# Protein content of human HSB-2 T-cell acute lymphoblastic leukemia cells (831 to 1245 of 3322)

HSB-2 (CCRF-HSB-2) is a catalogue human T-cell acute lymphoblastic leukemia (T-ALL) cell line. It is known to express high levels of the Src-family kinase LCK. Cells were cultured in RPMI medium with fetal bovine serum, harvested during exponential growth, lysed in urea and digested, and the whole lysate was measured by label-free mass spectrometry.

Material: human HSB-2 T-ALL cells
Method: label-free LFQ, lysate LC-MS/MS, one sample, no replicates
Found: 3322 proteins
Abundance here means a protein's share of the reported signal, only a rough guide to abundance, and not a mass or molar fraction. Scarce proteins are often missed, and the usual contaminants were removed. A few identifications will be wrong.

Branched-chain-amino-acid aminotransferase, cytosolic (BCAT1): 160 ppm; Cytochrome c oxidase subunit 7A2, mitochondrial (COX7A2): 160 ppm; Ribonucleoside-diphosphate reductase subunit M2 (RRM2/RRM2B): 160 ppm; H/ACA ribonucleoprotein complex subunit DKC1 (DKC1): 160 ppm; ATP synthase F(1) complex subunit delta, mitochondrial (ATP5F1D): 160 ppm; Serine--tRNA ligase, cytoplasmic (SARS1): 160 ppm; Bleomycin hydrolase (BLMH): 160 ppm; Coatomer subunit epsilon (COPE): 160 ppm; Pre-mRNA-processing factor 6 (PRPF6): 160 ppm; S-phase kinase-associated protein 1 (SKP1): 160 ppm; Serine/arginine-rich splicing factor 9 (SRSF9): 160 ppm; Dolichyl-diphosphooligosaccharide--protein glycosyltransferase 48 kDa subunit (DDOST): 160 ppm; Eukaryotic translation initiation factor 5 (EIF5): 160 ppm; Adenine phosphoribosyltransferase (APRT): 160 ppm; Ataxin-10 (ATXN10): 160 ppm; Condensin complex subunit 1 (NCAPD2): 160 ppm; Dynamin-2 (DNM2): 160 ppm; Calpain small subunit 1 (CAPNS1/CAPNS2): 150 ppm; Eukaryotic translation initiation factor 1 (EIF1): 150 ppm; 26S proteasome non-ATPase regulatory subunit 10 (PSMD10): 150 ppm; Large ribosomal subunit protein eL34 (RPL34): 150 ppm; Ras-related protein Rab-5C (RAB5C): 150 ppm; Dipeptidyl peptidase 1 (CTSC): 150 ppm; Elongin-B (ELOB): 150 ppm; Thioredoxin-related transmembrane protein 1 (TMX1): 150 ppm; RNA-binding protein FXR1 (FXR1): 150 ppm; Isocitrate dehydrogenase [NADP] cytoplasmic (IDH1): 150 ppm; Nuclear pore complex protein Nup50 (NUP50): 150 ppm; Coatomer subunit gamma-1 (COPG1): 150 ppm.
Lymphocyte-specific protein 1 (LSP1): 150 ppm; Dihydropyrimidinase-related protein 1 (CRMP1/DPYS): 150 ppm; Septin-1 (SEPTIN1): 150 ppm; Sodium/potassium-transporting ATPase subunit beta-3 (ATP1B3): 150 ppm; Enhancer of mRNA-decapping protein 4 (EDC4): 150 ppm; Glutamine--fructose-6-phosphate aminotransferase [isomerizing] 1 (GFPT1): 150 ppm; Ribosomal L1 domain-containing protein 1 (RSL1D1): 150 ppm; Eukaryotic translation initiation factor 3 subunit G (EIF3G): 150 ppm; Glycine dehydrogenase (decarboxylating), mitochondrial (GLDC): 150 ppm; Transcriptional repressor p66-beta (GATAD2B): 150 ppm; Programmed cell death protein 5 (PDCD5): 150 ppm; Serine/arginine-rich splicing factor 11 (SRSF11): 150 ppm; Cytochrome c oxidase subunit 2 (MT-CO2): 150 ppm; TATA-binding protein-associated factor 2N (TAF15): 150 ppm; Coronin-1C (CORO1C/CORO6): 150 ppm; Peptidyl-prolyl cis-trans isomerase H (PPIH): 150 ppm; Proteasome subunit beta type-4 (PSMB4): 150 ppm; Calumenin (CALU): 150 ppm; Calcium homeostasis endoplasmic reticulum protein (CHERP): 150 ppm; UDP-glucose:glycoprotein glucosyltransferase 1 (UGGT1/UGGT2): 150 ppm; Cytochrome b5 type B (CYB5B): 150 ppm; Coiled-coil-helix-coiled-coil-helix domain-containing protein 2 (CHCHD2): 150 ppm; Sarcoplasmic/endoplasmic reticulum calcium ATPase 2 (ATP2A2/ATP2A1): 140 ppm; Probable ATP-dependent RNA helicase DDX23 (DDX23): 140 ppm; N-alpha-acetyltransferase 10 (NAA10/NAA11): 140 ppm; Acetyl-CoA acetyltransferase, mitochondrial (ACAT1): 140 ppm; U2 small nuclear ribonucleoprotein A' (SNRPA1): 140 ppm; Nuclear cap-binding protein subunit 1 (NCBP1): 140 ppm; MICOS complex subunit MIC19 (CHCHD3): 140 ppm.
Eukaryotic translation initiation factor 2A (EIF2A): 140 ppm; WD repeat-containing protein 82 (WDR82): 140 ppm; Serine/threonine-protein kinase 26 (STK26/STK25): 140 ppm; ATP synthase peripheral stalk subunit F6, mitochondrial (ATP5PF): 140 ppm; Dual specificity mitogen-activated protein kinase kinase 1 (MAP2K1): 140 ppm; Cytochrome c oxidase subunit 6A1, mitochondrial (COX6A1): 140 ppm; Aspartate aminotransferase, cytoplasmic (GOT1): 140 ppm; Cytoplasmic dynein 1 intermediate chain 2 (DYNC1I2): 140 ppm; Phosphopentomutase (PGM2): 140 ppm; Small glutamine-rich tetratricopeptide repeat-containing protein alpha (SGTA): 140 ppm; DNA topoisomerase 2-beta (TOP2B): 140 ppm; Galectin-3-binding protein (LGALS3BP): 140 ppm; Rap1 GTPase-GDP dissociation stimulator 1 (RAP1GDS1): 140 ppm; Inorganic pyrophosphatase 2, mitochondrial (PPA2): 140 ppm; Bifunctional 3'-phosphoadenosine 5'-phosphosulfate synthase 1 (PAPSS1): 140 ppm; CD99 antigen (CD99): 140 ppm; SWI/SNF-related matrix-associated actin-dependent regulator of chromatin subfamily A member 4 (SMARCA4): 140 ppm; Single-stranded DNA-binding protein, mitochondrial (SSBP1): 140 ppm; EF-hand domain-containing protein D2 (EFHD2/EFHD1): 140 ppm; Ras-related protein Rab-6A (RAB6A/RAB6B/RAB6C): 140 ppm; Histidine--tRNA ligase, cytoplasmic (HARS1): 140 ppm; Dynamin-1-like protein (DNM1L): 140 ppm; Lysine-specific histone demethylase 1A (KDM1A): 140 ppm; DnaJ homolog subfamily C member 8 (DNAJC8): 140 ppm; Core-binding factor subunit beta (CBFB): 140 ppm; Glutaredoxin-3 (GLRX3): 140 ppm; Transcription elongation regulator 1 (TCERG1): 140 ppm; AT-rich interactive domain-containing protein 1A (ARID1A): 140 ppm; Small nuclear ribonucleoprotein E (SNRPE): 140 ppm.
COP9 signalosome complex subunit 4 (COPS4): 130 ppm; Kinectin (KTN1/MARF1): 130 ppm; Carbonyl reductase [NADPH] 3 (CBR3): 130 ppm; Mitochondrial import receptor subunit TOM70 (TOMM70): 130 ppm; V-type proton ATPase catalytic subunit A (ATP6V1A): 130 ppm; DNA-directed RNA polymerase II subunit RPB2 (POLR2B): 130 ppm; Acyl carrier protein, mitochondrial (NDUFAB1): 130 ppm; Pre-mRNA-processing factor 40 homolog A (PRPF40A/PRPF40B): 130 ppm; Vesicle-associated membrane protein-associated protein A (VAPA): 130 ppm; mRNA export factor RAE1 (RAE1): 130 ppm; NSFL1 cofactor p47 (NSFL1C): 130 ppm; Leucine-rich repeat-containing protein 47 (LRRC47): 130 ppm; Ribonucleoprotein PTB-binding 1 (RAVER1): 130 ppm; Tubulin-folding cofactor B (TBCB): 130 ppm; Protein arginine N-methyltransferase 5 (PRMT5): 130 ppm; 17S U2 SnRNP complex component HTATSF1 (HTATSF1): 130 ppm; Tubulin--tyrosine ligase-like protein 12 (TTLL12): 130 ppm; Transcription elongation factor SPT5 (SUPT5H): 130 ppm; Gamma-enolase (ENO2): 130 ppm; ATP-dependent 6-phosphofructokinase, liver type (PFKL): 130 ppm; Thioredoxin domain-containing protein 17 (TXNDC17): 130 ppm; Nucleolysin TIAR (TIAL1): 130 ppm; RNA transcription, translation and transport factor protein (RTRAF): 130 ppm; Transportin-1 (TNPO1): 130 ppm; Mediator of RNA polymerase II transcription subunit 19 (MED19): 130 ppm; Eukaryotic initiation factor 4A-II (EIF4A2): 130 ppm; Alkyldihydroxyacetonephosphate synthase, peroxisomal (AGPS): 130 ppm; Polyadenylate-binding protein 4 (PABPC4/PABPC4L): 130 ppm; Luc7-like protein 3 (LUC7L3): 130 ppm.
Dihydrolipoyllysine-residue acetyltransferase component of pyruvate dehydrogenase complex, mitochondrial (DLAT): 130 ppm; Proteasome subunit alpha type-2 (PSMA2): 130 ppm; Splicing factor 3B subunit 5 (SF3B5): 130 ppm; ATPase family AAA domain-containing protein 3A (ATAD3A/ATAD3C): 130 ppm; Dynactin subunit 1 (DCTN1): 130 ppm; Protein SON (SON): 130 ppm; 28S rRNA (cytosine(4447)-C(5))-methyltransferase (NOP2): 130 ppm; Prolyl endopeptidase (PREP): 130 ppm; NAD-dependent malic enzyme, mitochondrial (ME2): 130 ppm; Signal recognition particle subunit SRP68 (SRP68): 130 ppm; E3 ubiquitin-protein ligase UBR4 (UBR4): 130 ppm; BUB3-interacting and GLEBS motif-containing protein ZNF207 (ZNF207): 130 ppm; Deoxycytidine kinase (DCK): 130 ppm; Nuclear pore complex protein Nup155 (NUP155): 130 ppm; Vasodilator-stimulated phosphoprotein (VASP): 120 ppm; Phospholipid hydroperoxide glutathione peroxidase GPX4 (GPX4): 120 ppm; Sideroflexin-1 (SFXN1): 120 ppm; Vacuolar protein sorting-associated protein 4B (VPS4B): 120 ppm; GrpE protein homolog 1, mitochondrial (GRPEL1): 120 ppm; Aflatoxin B1 aldehyde reductase member 2 (AKR7A2/AKR7L/AKR7A3): 120 ppm; UV excision repair protein RAD23 homolog B (RAD23B): 120 ppm; Apoptosis inhibitor 5 (API5): 120 ppm; Proteasome subunit beta type-5 (PSMB5): 120 ppm; Cell division cycle and apoptosis regulator protein 1 (CCAR1): 120 ppm; Enoyl-CoA hydratase, mitochondrial (ECHS1): 120 ppm; Cathepsin B (CTSB): 120 ppm; Serine/arginine-rich splicing factor 5 (SRSF5): 120 ppm; RNA cytidine acetyltransferase (NAT10): 120 ppm; Long-chain fatty acid transport protein 2 (SLC27A2): 120 ppm.
Peptidyl-prolyl cis-trans isomerase FKBP3 (FKBP3): 120 ppm; Muscleblind-like protein 1 (MBNL1): 120 ppm; RNA-binding protein with serine-rich domain 1 (RNPS1): 120 ppm; Peroxiredoxin-4 (PRDX4): 120 ppm; Prefoldin subunit 5 (PFDN5): 120 ppm; Cyclin-dependent kinase 2 (CDK2): 120 ppm; Eukaryotic translation initiation factor 4E (EIF4E): 120 ppm; U6 snRNA-associated Sm-like protein LSm2 (LSM2): 120 ppm; 14 kDa phosphohistidine phosphatase (PHPT1): 120 ppm; SWI/SNF complex subunit SMARCC2 (SMARCC2): 120 ppm; COP9 signalosome complex subunit 6 (COPS6): 120 ppm; Eukaryotic translation initiation factor 6 (EIF6): 120 ppm; Kinesin-like protein KIF11 (KIF11): 120 ppm; Eukaryotic translation initiation factor 3 subunit H (EIF3H): 120 ppm; Caspase-3 (CASP3): 120 ppm; Histone H1.10 (H1-10): 120 ppm; S-adenosylhomocysteine hydrolase-like protein 1 (AHCYL1): 120 ppm; Tropomyosin beta chain (TPM2): 120 ppm; DnaJ homolog subfamily C member 7 (DNAJC7): 120 ppm; Protein PML (PML): 120 ppm; E3 ubiquitin/ISG15 ligase TRIM25 (TRIM25): 120 ppm; Replication protein A 14 kDa subunit (RPA3): 120 ppm; ATP-dependent RNA helicase DDX19A (DDX19A/DDX19B/DDX25): 120 ppm; Proteasome subunit beta type-6 (PSMB6): 120 ppm; Small ubiquitin-related modifier 1 (SUMO1): 120 ppm; Leupaxin (LPXN): 120 ppm; Proteasome subunit beta type-7 (PSMB7): 110 ppm; Delta-1-pyrroline-5-carboxylate synthase (ALDH18A1): 110 ppm; Biliverdin reductase A (BLVRA): 110 ppm.
U1 small nuclear ribonucleoprotein A (SNRPA): 110 ppm; Ubiquitin carboxyl-terminal hydrolase isozyme L5 (UCHL5): 110 ppm; AP-2 complex subunit alpha-1 (AP2A1): 110 ppm; Dynein axonemal heavy chain 5 (DNAH5): 110 ppm; Transmembrane emp24 domain-containing protein 10 (TMED10): 110 ppm; Importin subunit alpha-3 (KPNA4): 110 ppm; U4/U6.U5 tri-snRNP-associated protein 1 (SART1): 110 ppm; Dihydrolipoyllysine-residue succinyltransferase component of 2-oxoglutarate dehydrogenase complex, mitochondrial (DLST): 110 ppm; Cytochrome c oxidase copper chaperone (COX17): 110 ppm; Splicing factor 3B subunit 6 (SF3B6): 110 ppm; Zinc finger CCCH-type antiviral protein 1 (ZC3HAV1): 110 ppm; ATPase family AAA domain-containing protein 2 (ATAD2): 110 ppm; Isoleucine--tRNA ligase, mitochondrial (IARS2): 110 ppm; 26S proteasome non-ATPase regulatory subunit 8 (PSMD8): 110 ppm; Methylosome subunit pICln (CLNS1A): 110 ppm; dCTP pyrophosphatase 1 (DCTPP1): 110 ppm; Ribosomal protein eL22-like (RPL22L1): 110 ppm; RNA-binding protein 12 (RBM12): 110 ppm; U4/U6 small nuclear ribonucleoprotein Prp4 (PRPF4): 110 ppm; Rho guanine nucleotide exchange factor 2 (ARHGEF2): 110 ppm; Chromobox protein homolog 5 (CBX5): 110 ppm; Electron transfer flavoprotein subunit beta (ETFB): 110 ppm; Exosome RNA helicase MTR4 (MTREX): 110 ppm; Low molecular weight phosphotyrosine protein phosphatase (ACP1): 110 ppm; DNA-directed RNA polymerase II subunit RPB1 (POLR2A): 110 ppm; Putative protein-lysine deacylase ABHD14B (ABHD14B): 110 ppm; Phostensin (PPP1R18): 110 ppm; Protein phosphatase 1 regulatory subunit 12A (PPP1R12A/PPP1R12B): 110 ppm; PEST proteolytic signal-containing nuclear protein (PCNP): 110 ppm.
Tetratricopeptide repeat protein 1 (TTC1): 110 ppm; Glutathione synthetase (GSS): 110 ppm; Schlafen family member 5 (SLFN5/SLFN12/SLFN13/…): 110 ppm; Constitutive coactivator of PPAR-gamma-like protein 1 (FAM120A/FAM120A2P): 110 ppm; Persulfide dioxygenase ETHE1, mitochondrial (ETHE1): 110 ppm; SWI/SNF-related matrix-associated actin-dependent regulator of chromatin subfamily E member 1 (SMARCE1): 110 ppm; Thymidylate synthase (TYMS): 110 ppm; Tumor protein D52 (TPD52): 110 ppm; Serine hydroxymethyltransferase, cytosolic (SHMT1): 110 ppm; Xaa-Pro aminopeptidase 1 (XPNPEP1): 110 ppm; Phenylalanine--tRNA ligase alpha subunit (FARSA): 110 ppm; CCR4-NOT transcription complex subunit 1 (CNOT1): 110 ppm; Small acidic protein (SMAP): 110 ppm; Calcium-binding protein 39 (CAB39): 110 ppm; Protein LYRIC (MTDH): 110 ppm; Crk-like protein (CRKL): 110 ppm; NADH-cytochrome b5 reductase 3 (CYB5R3): 110 ppm; Heterogeneous nuclear ribonucleoprotein H2 (HNRNPH2): 100 ppm; NEDD8-conjugating enzyme Ubc12 (UBE2M): 100 ppm; Replication factor C subunit 5 (RFC5): 100 ppm; Multifunctional methyltransferase subunit TRM112-like protein (TRMT112): 100 ppm; SAM and SH3 domain-containing protein 3 (SASH3): 100 ppm; Annexin A4 (ANXA4): 100 ppm; Mitochondrial import receptor subunit TOM40 homolog (TOMM40): 100 ppm; Protein transport protein Sec24C (SEC24C): 100 ppm; DnaJ homolog subfamily A member 2 (DNAJA2): 100 ppm; Condensin complex subunit 2 (NCAPH): 100 ppm; Rab GDP dissociation inhibitor alpha (GDI1): 100 ppm; Peptidyl-prolyl cis-trans isomerase-like 1 (PPIL1): 100 ppm.
Histone chaperone ASF1A (ASF1A): 100 ppm; Integrin beta-1 (ITGB1): 100 ppm; Polypyrimidine tract-binding protein 3 (PTBP3): 100 ppm; Lymphoid enhancer-binding factor 1 (LEF1/TCF7L2): 100 ppm; Chloride intracellular channel protein 4 (CLIC4): 100 ppm; Prefoldin subunit 2 (PFDN2): 100 ppm; Cytoplasmic dynein 1 light intermediate chain 1 (DYNC1LI1): 100 ppm; Copine-1 (CPNE1): 100 ppm; Protein FAM98B (FAM98B): 100 ppm; 2-oxoglutarate dehydrogenase complex component E1 (OGDH): 100 ppm; Protein kinase C and casein kinase substrate in neurons protein 2 (PACSIN2): 100 ppm; 1-phosphatidylinositol 4,5-bisphosphate phosphodiesterase gamma-1 (PLCG1): 100 ppm; Thymidylate kinase (DTYMK): 99 ppm; Stomatin-like protein 2, mitochondrial (STOML2): 99 ppm; eIF5-mimic protein 2 (BZW1): 99 ppm; COP9 signalosome complex subunit 3 (COPS3): 99 ppm; T-cell surface glycoprotein CD3 epsilon chain (CD3E): 99 ppm; Kinesin light chain 1 (KLC1): 99 ppm; Cohesin subunit SA-2 (STAG2/STAG3): 99 ppm; Non-histone chromosomal protein HMG-17 (HMGN2/HMGN3): 99 ppm; Xaa-Pro dipeptidase (PEPD): 99 ppm; Plasma membrane calcium-transporting ATPase 4 (ATP2B4): 99 ppm; Methylosome protein WDR77 (WDR77): 99 ppm; MOB kinase activator 1A (MOB1A): 99 ppm; Zinc finger RNA-binding protein (ZFR): 98 ppm; Ubiquitin-conjugating enzyme E2 K (UBE2K): 98 ppm; Ubiquilin-1 (UBQLN1): 98 ppm; Methionine aminopeptidase 1 (METAP1): 98 ppm; Nicotinamide phosphoribosyltransferase (NAMPT): 98 ppm.
Dolichyl-diphosphooligosaccharide--protein glycosyltransferase subunit STT3B (STT3B): 98 ppm; Mitogen-activated protein kinase 14 (MAPK14): 97 ppm; ADP-ribosylation factor 6 (ARF6): 97 ppm; SUN domain-containing protein 2 (SUN2): 97 ppm; Myosin-14 (MYH14): 97 ppm; Exportin-7 (XPO7): 97 ppm; UDP-N-acetylglucosamine--peptide N-acetylglucosaminyltransferase 110 kDa subunit (OGT): 96 ppm; Putative hydrolase DDAH2 (DDAH2): 96 ppm; Mitochondrial 2-oxoglutarate/malate carrier protein (SLC25A11): 95 ppm; Spermidine synthase (SRM): 95 ppm; Protein unc-13 homolog D (UNC13D): 95 ppm; Atlastin-3 (ATL3): 95 ppm; Heat shock protein 75 kDa, mitochondrial (TRAP1): 94 ppm; U6 snRNA-associated Sm-like protein LSm4 (LSM4): 94 ppm; Oxysterol-binding protein 1 (OSBP/OSBP2): 94 ppm; Ribosome biogenesis protein BRX1 homolog (BRIX1): 94 ppm; Guanine nucleotide-binding protein G(i) subunit alpha-3 (GNAI3/GNAO1/GNAT1/…): 94 ppm; Nuclear pore complex protein Nup205 (NUP205): 94 ppm; Platelet-activating factor acetylhydrolase IB subunit alpha2 (PAFAH1B2): 94 ppm; UMP-CMP kinase (CMPK1): 94 ppm; High mobility group nucleosome-binding domain-containing protein 5 (HMGN5): 94 ppm; MYG1 exonuclease (MYG1): 94 ppm; Hsp70-binding protein 1 (HSPBP1): 94 ppm; Cysteine and histidine-rich domain-containing protein 1 (CHORDC1): 93 ppm; Histone H1.3 (H1-3): 93 ppm; Coatomer subunit zeta-1 (COPZ1): 93 ppm; Perilipin-3 (PLIN3): 93 ppm; Serine/threonine-protein kinase OSR1 (OXSR1): 93 ppm; Protein transport protein Sec23B (SEC23B): 93 ppm.
Vacuolar protein sorting-associated protein VTA1 homolog (VTA1): 93 ppm; Serine/threonine-protein phosphatase 6 catalytic subunit (PPP6C): 92 ppm; Nardilysin (NRDC): 92 ppm; Protein PRRC2C (PRRC2C): 92 ppm; Protein canopy homolog 2 (CNPY2): 92 ppm; Myb-binding protein 1A (MYBBP1A): 92 ppm; BAG family molecular chaperone regulator 2 (BAG2): 92 ppm; Serine/threonine-protein kinase PRP4 homolog (PRP4K): 91 ppm; Titin (TTN): 91 ppm; Regulator of G-protein signaling 10 (RGS10): 91 ppm; Methylthioribose-1-phosphate isomerase (MRI1): 90 ppm; Nucleobindin-2 (NUCB2): 90 ppm; C-terminal-binding protein 1 (CTBP1): 90 ppm; Acylamino-acid-releasing enzyme (APEH): 90 ppm; Ubiquitin-associated and SH3 domain-containing protein B (UBASH3B): 90 ppm; ADP-ribosylation factor 4 (ARF4): 90 ppm; BPTF-associated chromatin complex component 1 (BACC1): 90 ppm; Y-box-binding protein 3 (YBX3): 89 ppm; F-box-like/WD repeat-containing protein TBL1XR1 (TBL1XR1): 89 ppm; Clathrin interactor 1 (CLINT1): 89 ppm; Spermine synthase (SMS): 89 ppm; NADH dehydrogenase [ubiquinone] flavoprotein 1, mitochondrial (NDUFV1): 88 ppm; Protein polybromo-1 (PBRM1): 88 ppm; Peptidyl-prolyl cis-trans isomerase F, mitochondrial (PPIF): 88 ppm; Putative ribosomal protein eL39-like 5 (RPL39P5/RPL39): 88 ppm; DCC-interacting protein 13-alpha (APPL1): 88 ppm; Nuclear pore complex protein Nup153 (NUP153): 88 ppm; Survival of motor neuron-related-splicing factor 30 (SMNDC1): 87 ppm; Double-strand-break repair protein rad21 homolog (RAD21/RAD21L1): 87 ppm.
Disintegrin and metalloproteinase domain-containing protein 10 (ADAM10): 87 ppm; Pre-mRNA-splicing factor SPF27 (BCAS2): 87 ppm; Serine/threonine-protein kinase 10 (STK10): 86 ppm; DnaJ homolog subfamily C member 13 (DNAJC13): 86 ppm; Extended synaptotagmin-2 (ESYT2): 86 ppm; Bridging integrator 2 (BIN2): 86 ppm; YTH domain-containing family protein 2 (YTHDF2): 86 ppm; Serine/threonine-protein kinase VRK1 (VRK1): 86 ppm; Serine/threonine-protein phosphatase 6 regulatory subunit 1 (PPP6R1): 86 ppm; Protein kinase C delta type (PRKCD): 86 ppm; Delta(14)-sterol reductase LBR (LBR): 86 ppm; U6 snRNA-associated Sm-like protein LSm6 (LSM6): 86 ppm; Large proline-rich protein BAG6 (BAG6): 86 ppm; Clathrin light chain A (CLTA): 86 ppm; WD repeat-containing protein 5 (WDR5): 86 ppm; Jupiter microtubule associated homolog 2 (JPT2): 85 ppm; SRSF protein kinase 1 (SRPK1/SRPK3): 85 ppm; Non-histone chromosomal protein HMG-14 (HMGN1): 85 ppm; Endothelial differentiation-related factor 1 (EDF1): 85 ppm; NADH dehydrogenase [ubiquinone] 1 beta subcomplex subunit 10 (NDUFB10): 85 ppm; Transcription elongation factor SPT6 (SUPT6H): 85 ppm; Uridine 5'-monophosphate synthase (UMPS): 84 ppm; Transportin-3 (TNPO3): 84 ppm; 28 kDa heat- and acid-stable phosphoprotein (PDAP1): 84 ppm; Tyrosine-protein kinase ZAP-70 (ZAP70): 84 ppm; Chromatin target of PRMT1 protein (CHTOP): 84 ppm; Vigilin (HDLBP): 84 ppm; Vesicle-trafficking protein SEC22b (SEC22B): 83 ppm; Protein unc-45 homolog A (UNC45A): 83 ppm.
Voltage-gated potassium channel subunit beta-2 (KCNAB2/KCNAB1): 83 ppm; Transcription factor BTF3 homolog 4 (BTF3L4): 83 ppm; Programmed cell death protein 6 (PDCD6): 83 ppm; BOS complex subunit NOMO2 (NOMO2/NOMO3): 83 ppm; Diacylglycerol kinase alpha (DGKA): 83 ppm; Vesicular integral-membrane protein VIP36 (LMAN2): 83 ppm; Beta-catenin-like protein 1 (CTNNBL1): 83 ppm; Anamorsin (CIAPIN1): 83 ppm; ATP synthase F(0) complex subunit g, mitochondrial (ATP5MG): 83 ppm; H/ACA ribonucleoprotein complex subunit 1 (GAR1): 83 ppm; RNA polymerase-associated protein RTF1 homolog (RTF1): 82 ppm; Carbonyl reductase [NADPH] 1 (CBR1): 82 ppm; 26S proteasome non-ATPase regulatory subunit 9 (PSMD9): 82 ppm; Transcriptional repressor p66-alpha (GATAD2A): 82 ppm; Rho GTPase-activating protein 45 (ARHGAP45): 82 ppm; Very-long-chain enoyl-CoA reductase (TECR): 82 ppm; CD44 antigen (CD44): 82 ppm; Exportin-5 (XPO5): 81 ppm; DBIRD complex subunit ZNF326 (ZNF326): 81 ppm; Actin nucleation-promoting factor WAS (WAS): 81 ppm; Pleiotropic regulator 1 (PLRG1): 81 ppm; RAS protein activator like-3 (RASAL3/DAB2IP/RASAL2): 81 ppm; Protein 4.1 (EPB41): 81 ppm; Succinate dehydrogenase [ubiquinone] iron-sulfur subunit, mitochondrial (SDHB): 81 ppm; Ubiquitin carboxyl-terminal hydrolase 39 (USP39): 81 ppm; Putative E3 ubiquitin-protein ligase UBR7 (UBR7): 81 ppm; RNA-binding protein Musashi homolog 2 (MSI2): 81 ppm; Structural maintenance of chromosomes flexible hinge domain-containing protein 1 (SMCHD1): 80 ppm; Replication factor C subunit 2 (RFC2): 80 ppm.
LIM domain-containing protein 2 (LIMD2): 80 ppm; Replication factor C subunit 4 (RFC4): 80 ppm; Nck-associated protein 1-like (NCKAP1L): 80 ppm; Dynamin-like GTPase OPA1, mitochondrial (OPA1): 80 ppm; Serine/threonine-protein phosphatase 6 regulatory ankyrin repeat subunit B (ANKRD44): 80 ppm; Cytochrome b-c1 complex subunit 7 (UQCRB): 80 ppm; N-acetylneuraminate-9-phosphate synthase (NANS): 79 ppm; Protein flightless-1 homolog (FLII): 79 ppm; NADH dehydrogenase [ubiquinone] 1 alpha subcomplex subunit 5 (NDUFA5): 79 ppm; Cysteine--tRNA ligase, cytoplasmic (CARS1): 79 ppm; Rho GTPase-activating protein 1 (ARHGAP1): 79 ppm; Tubulin alpha-4A chain (TUBA4A): 79 ppm; NADH dehydrogenase [ubiquinone] 1 alpha subcomplex subunit 8 (NDUFA8): 79 ppm; U4/U6 small nuclear ribonucleoprotein Prp31 (PRPF31): 78 ppm; Monocarboxylate transporter 1 (SLC16A1): 78 ppm; G-rich sequence factor 1 (GRSF1): 78 ppm; Serpin H1 (SERPINH1): 78 ppm; Palmitoyl-protein thioesterase 1 (PPT1): 78 ppm; BH3-interacting domain death agonist (BID): 78 ppm; Palmitoyl-protein thioesterase ABHD10, mitochondrial (ABHD10): 78 ppm; Isocitrate dehydrogenase [NAD] subunit alpha, mitochondrial (IDH3A): 78 ppm; Ribose-phosphate pyrophosphokinase 1 (PRPS1): 78 ppm; Ubiquitin-conjugating enzyme E2 D3 (UBE2D3): 77 ppm; Vesicle-fusing ATPase (NSF): 77 ppm; N-alpha-acetyltransferase 50 (NAA50): 77 ppm; Receptor-type tyrosine-protein phosphatase S (PTPRS/PTPRD): 77 ppm; Polymerase delta-interacting protein 3 (POLDIP3): 77 ppm; SNW domain-containing protein 1 (SNW1): 77 ppm; Prefoldin subunit 1 (PFDN1): 76 ppm.
Coronin-7 (CORO7/PAM16): 76 ppm; Casein kinase II subunit alpha' (CSNK2A2): 76 ppm; Lysosome-associated membrane glycoprotein 1 (LAMP1): 76 ppm; Calpastatin (CAST): 76 ppm; Programmed cell death protein 10 (PDCD10): 75 ppm; Signal recognition particle receptor subunit beta (SRPRB): 75 ppm; Ribosomal RNA processing protein 1 homolog B (RRP1B): 75 ppm; Developmentally-regulated GTP-binding protein 1 (DRG1): 75 ppm; Dynein light chain roadblock-type 1 (DYNLRB1/DYNLRB2): 75 ppm.